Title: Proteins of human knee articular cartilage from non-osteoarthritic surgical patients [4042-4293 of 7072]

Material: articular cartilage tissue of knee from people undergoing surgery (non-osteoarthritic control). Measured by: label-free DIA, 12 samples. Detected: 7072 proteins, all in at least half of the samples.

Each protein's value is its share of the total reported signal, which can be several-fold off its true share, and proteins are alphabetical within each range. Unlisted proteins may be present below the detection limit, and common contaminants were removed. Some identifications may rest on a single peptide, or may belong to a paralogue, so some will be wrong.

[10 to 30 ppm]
Alanyl-tRNA editing protein Aarsd1 (AARSD1); Malonate--CoA ligase ACSF3, mitochondrial (ACSF3); ADAMTS-like protein 3 (ADAMTSL3); Angiopoietin-related protein 1 (ANGPTL1); Angiopoietin-related protein 4 (ANGPTL4); Amyloid-beta precursor protein (APP); Serine/threonine-protein kinase A-Raf (ARAF); Arf-GAP with Rho-GAP domain, ANK repeat and PH domain-containing protein 1 (ARAP1); Rho GTPase-activating protein 10 (ARHGAP10); Rho guanine nucleotide exchange factor 12 (ARHGEF12); Arf-GAP with SH3 domain, ANK repeat and PH domain-containing protein 1 (ASAP1); Autophagy-related protein 16-1 (ATG16L1); Phospholipid-transporting ATPase IG (ATP11C); Sodium/potassium-transporting ATPase subunit alpha-2 (ATP1A2); Probable phospholipid-transporting ATPase IIA (ATP9A); Methylglutaconyl-CoA hydratase, mitochondrial (AUH); Tyrosine-protein kinase BAZ1B (BAZ1B); B-cell CLL/lymphoma 7 protein family member C (BCL7C); Bridging integrator 3 (BIN3); BRCA1-associated protein (BRAP); Ribosome biogenesis protein BRX1 homolog (BRIX1); Uncharacterized protein C6orf47 (C6orf47); Bombesin receptor-activated protein C6orf89 (C6orf89); Cell adhesion molecule 3 (CADM3).
Calpain-7 (CAPN7); F-actin-uncapping protein LRRC16A (CARMIL1); Caspase-6 (CASP6); Coiled-coil domain-containing protein 124 (CCDC124); Mitochondrial potassium channel (CCDC51); Cyclin-K (CCNK); Vacuolar fusion protein CCZ1 homolog B (CCZ1B/CCZ1); Cdc42 effector protein 5 (CDC42EP5); Cell division cycle 5-like protein (CDC5L); Cadherin-2 (CDH2); Cyclin-dependent kinase 11B (CDK11B); Cocaine esterase (CES2); MICOS complex subunit MIC25 (CHCHD6); Charged multivesicular body protein 2b (CHMP2B); Cytosolic iron-sulfur assembly component 2A (CIAO2A); CAP-Gly domain-containing linker protein 1 (CLIP1); Contactin-1 (CNTN1); Conserved oligomeric Golgi complex subunit 3 (COG3); COMM domain-containing protein 1 (COMMD1); COMM domain-containing protein 6 (COMMD6); COMM domain-containing protein 8 (COMMD8); NADPH-dependent 3-demethoxyubiquinone 3-hydroxylase, mitochondrial (COQ7); Cleavage and polyadenylation specificity factor subunit 1 (CPSF1); Cleavage and polyadenylation specificity factor subunit 2 (CPSF2).
Casein kinase I isoform epsilon (CSNK1E); Casein kinase I isoform gamma-1 (CSNK1G1); Pre-mRNA-splicing factor CWC22 homolog (CWC22); Uncharacterized protein CXorf38 (CXorf38); Cytochrome P450 7B1 (CYP7B1); Cytohesin-3 (CYTH3); Lariat debranching enzyme (DBR1); DDB1- and CUL4-associated factor 11 (DCAF11); Deoxycytidine kinase (DCK); DCN1-like protein 5 (DCUN1D5); Nucleolar RNA helicase 2 (DDX21); Short-chain dehydrogenase/reductase 3 (DHRS3); Diablo IAP-binding mitochondrial protein (DIABLO); Distal membrane-arm assembly complex protein 1 (DMAC1); DnaJ homolog subfamily C member 2 (DNAJC2); Dynamin-3 (DNM3); Docking protein 3 (DOK3); Deoxyuridine 5'-triphosphate nucleotidohydrolase, mitochondrial (DUT); Dymeclin (DYM); Dysferlin (DYSF); Protein EFR3 homolog A (EFR3A); Elongator complex protein 1 (ELP1); Epiphycan (EPYC); Electron transfer flavoprotein regulatory factor 1 (ETFRF1).
Coagulation factor VII (F7); Fanconi anemia group G protein (FANCG); Protocadherin Fat 4 (FAT4); F-BAR domain only protein 2 (FCHO2); Flap endonuclease 1 (FEN1); Fibroblast growth factor receptor 1 (FGFR1); Fibroblast growth factor receptor 3 (FGFR3); Bis(5'-adenosyl)-triphosphatase (FHIT); Protein farnesyltransferase subunit beta (FNTB); N-acetylgalactosamine kinase (GALK2); Polypeptide N-acetylgalactosaminyltransferase 3 (GALNT3); Golgi-specific brefeldin A-resistance guanine nucleotide exchange factor 1 (GBF1); GRB10-interacting GYF protein 2 (GIGYF2); Glycosyltransferase 8 domain-containing protein 2 (GLT8D2); Gasdermin-A (GSDMA); Gasdermin-E (GSDME); Guanylate cyclase soluble subunit beta-1 (GUCY1B1); Glucoside xylosyltransferase 2 (GXYLT2); E3 ubiquitin-protein ligase HECTD3 (HECTD3); Hereditary hemochromatosis protein (HFE); Inactive hydroxysteroid dehydrogenase-like protein 1 (HSDL1); Heat shock 70 kDa protein 13 (HSPA13); Heat shock 70 kDa protein 14 (HSPA14); 17S U2 SnRNP complex component HTATSF1 (HTATSF1).
Probable gluconokinase (IDNK); Immunoglobulin lambda variable 5-39 (IGLV5-39); L-amino-acid oxidase (IL4I1); Inositol polyphosphate-5-phosphatase A (INPP5A); Integrator complex subunit 11 (INTS11); Ubiquitin-like protein ISG15 (ISG15); Integrin alpha-IIb (ITGA2B); Integrin alpha-L (ITGAL); Integrin alpha-X (ITGAX); KN motif and ankyrin repeat domain-containing protein 1 (KANK1); Uncharacterized protein KIAA1671 (KIAA1671); Kinesin-like protein KIF13B (KIF13B); Kinesin-like protein KIF16B (KIF16B); Importin subunit alpha-4 (KPNA3); LanC-like protein 2 (LANCL2); La-related protein 1 (LARP1); La-related protein 7 (LARP7); Lysyl oxidase homolog 4 (LOXL4); Volume-regulated anion channel subunit LRRC8C (LRRC8C); Lymphocyte antigen 96 (LY96); Microtubule-actin cross-linking factor 1, isoforms 1/2/3/4/5 (MACF1); ADP-ribose glycohydrolase MACROD1 (MACROD1); MAP kinase-activated protein kinase 2 (MAPKAPK2); Methyl-CpG-binding domain protein 2 (MBD2).
Membrane-bound acylglycerophosphatidylinositol O-acyltransferase MBOAT7 (MBOAT7); Methionine aminopeptidase 2 (METAP2); Lysosomal dipeptide transporter MFSD1 (MFSD1); [F-actin]-monooxygenase MICAL1 (MICAL1); Corrinoid adenosyltransferase MMAB (MMAB); Protein MON2 homolog (MON2); ATPase MORC2 (MORC2); Large ribosomal subunit protein uL1m (MRPL1); Large ribosomal subunit protein uL11m (MRPL11); Large ribosomal subunit protein uL15m (MRPL15); Large ribosomal subunit protein uL2m (MRPL2); Large ribosomal subunit protein uL22m (MRPL22); Large ribosomal subunit protein uL23m (MRPL23); Large ribosomal subunit protein mL37 (MRPL37); Large ribosomal subunit protein mL38 (MRPL38); Methylsterol monooxygenase 1 (MSMO1); Myotubularin (MTM1); Phosphatidylinositol-3-phosphate phosphatase MTMR1 (MTMR1); NADH dehydrogenase [ubiquinone] 1 beta subcomplex subunit 7 (NDUFB7); Neuronal growth regulator 1 (NEGR1); Neogenin (NEO1); Merlin (NF2); Nuclear factor 1 B-type (NFIB); NFU1 iron-sulfur cluster scaffold homolog, mitochondrial (NFU1).
Ephexin-1 (NGEF); MKI67 FHA domain-interacting nucleolar phosphoprotein (NIFK); N-myc-interactor (NMI); Nucleolar complex protein 3 homolog (NOC3L); RNA cytosine C(5)-methyltransferase NSUN2 (NSUN2); 28S rRNA (cytosine-C(5))-methyltransferase (NSUN5); NEDD8 ultimate buster 1 (NUB1); Iron-sulfur cluster transfer protein NUBPL (NUBPL); Nuclear ubiquitous casein and cyclin-dependent kinase substrate 1 (NUCKS1); Acyl-coenzyme A diphosphatase NUDT19 (NUDT19); Nuclear pore complex protein Nup214 (NUP214); 2'-5'-oligoadenylate synthase 2 (OAS2); Opioid growth factor receptor (OGFR); Prolyl 3-hydroxylase 3 (P3H3); Paladin (PALD1); Peptidyl-glycine alpha-amidating monooxygenase (PAM); Phenazine biosynthesis-like domain-containing protein (PBLD); Prenylcysteine oxidase 1-like (PCYOX1L); Platelet-derived growth factor receptor alpha (PDGFRA); Sister chromatid cohesion protein PDS5 homolog B (PDS5B); Prefoldin subunit 1 (PFDN1); Prefoldin subunit 4 (PFDN4); Pleckstrin homology-like domain family A member 3 (PHLDA3); GPI-anchor transamidase component PIGS (PIGS).
PIH1 domain-containing protein 1 (PIH1D1); Phosphatidylinositol 3-kinase catalytic subunit type 3 (PIK3C3); Lysosomal phospholipase A and acyltransferase (PLA2G15); Phospholamban (PLN); Plexin domain-containing protein 1 (PLXDC1); Plexin-A1 (PLXNA1); Plexin-A4 (PLXNA4); Polyribonucleotide nucleotidyltransferase 1, mitochondrial (PNPT1); DNA-directed RNA polymerase II subunit RPB2 (POLR2B); Peptidyl-prolyl cis-trans isomerase G (PPIG); Serine/threonine-protein phosphatase 2A 56 kDa regulatory subunit epsilon isoform (PPP2R5E); Guanine nucleotide-exchange factor SEC12 (PREB); Perforin-1 (PRF1); 5'-AMP-activated protein kinase subunit beta-1 (PRKAB1); Serine/threonine-protein kinase PRP4 homolog (PRP4K); Phosphoribosyl pyrophosphate synthase-associated protein 1 (PRPSAP1); Phosphatidylinositol 3,4,5-trisphosphate 3-phosphatase and dual-specificity protein phosphatase PTEN (PTEN); Inactive tyrosine-protein kinase 7 (PTK7); Pumilio homolog 3 (PUM3); Partner of Y14 and mago (PYM1); KH domain-containing RNA-binding protein QKI (QKI); Rab3 GTPase-activating protein non-catalytic subunit (RAB3GAP2); Rab GTPase-binding effector protein 1 (RABEP1); Rab GTPase-activating protein 1 (RABGAP1).
Ankycorbin (RAI14); Ras-interacting protein 1 (RASIP1); RNA-binding protein 28 (RBM28); RNA-binding protein 4 (RBM4); Inactive rhomboid protein 1 (RHBDF1); 2-iminobutanoate/2-iminopropanoate deaminase (RIDA); RILP-like protein 1 (RILPL1); E3 ubiquitin-protein ligase RNF114 (RNF114); E3 ubiquitin-protein ligase RNF213 (RNF213); mRNA cap guanine-N(7) methyltransferase (RNMT); U3 small nucleolar RNA-interacting protein 2 (RRP9); RING finger and SPRY domain-containing protein 1 (RSPRY1); Histone deacetylase complex subunit SAP130 (SAP130); Secernin-3 (SCRN3); Protein-associating with the carboxyl-terminal domain of ezrin (SCYL3); Vesicle-trafficking protein SEC22a (SEC22A); P-selectin (SELP); Serine incorporator 1 (SERINC1); Sideroflexin-2 (SFXN2); SH3 and PX domain-containing protein 2A (SH3PXD2A); Sulfate transporter (SLC26A2); Long-chain fatty acid transport protein 4 (SLC27A4); Zinc transporter ZIP10 (SLC39A10); Solute carrier family 41 member 3 (SLC41A3).
SWI/SNF-related matrix-associated actin-dependent regulator of chromatin subfamily A member 2 (SMARCA2); SWI/SNF-related matrix-associated actin-dependent regulator of chromatin subfamily E member 1 (SMARCE1); Sorting nexin-29 (SNX29); Cytospin-B (SPECC1); Serine/arginine-rich splicing factor 9 (SRSF9); Signal transducing adapter molecule 2 (STAM2); Stimulator of interferon genes protein (STING1); Serine/threonine-protein kinase 38 (STK38); Transcription elongation factor SPT4 (SUPT4H1); Synaptopodin-2 (SYNPO2); Transmembrane anterior posterior transformation protein 1 homolog (TAPT1); TBC1 domain family member 2B (TBC1D2B); Tubulin-specific chaperone E (TBCE); Transcription elongation factor A protein-like 4 (TCEAL4); Tyrosyl-DNA phosphodiesterase 2 (TDP2); Protein THEMIS2 (THEMIS2); Thrombospondin type-1 domain-containing protein 7A (THSD7A); Cytotoxic granule associated RNA binding protein TIA1 (TIA1); Bax inhibitor 1 (TMBIM6); Transmembrane protein 106B (TMEM106B); Mechanosensitive cation channel TMEM63B (TMEM63B); Transmembrane protein 87A (TMEM87A); TOM1-like protein 2 (TOM1L2); Trafficking protein particle complex subunit 1 (TRAPPC1).
Trafficking protein particle complex subunit 10 (TRAPPC10); Tripartite motif-containing protein 2 (TRIM2); Pre-rRNA-processing protein TSR1 homolog (TSR1); Tetratricopeptide repeat protein 7B (TTC7B); Tubby protein homolog (TUB); Gamma-tubulin complex component 2 (TUBGCP2); Ubiquitin-conjugating enzyme E2 R2 (UBE2R2); Vacuolar protein sorting-associated protein 28 homolog (VPS28); WD repeat-containing protein 13 (WDR13); Wilms tumor protein 1-interacting protein (WTIP); 5'-3' exoribonuclease 2 (XRN2); Zinc finger CCCH domain-containing protein 15 (ZC3H15).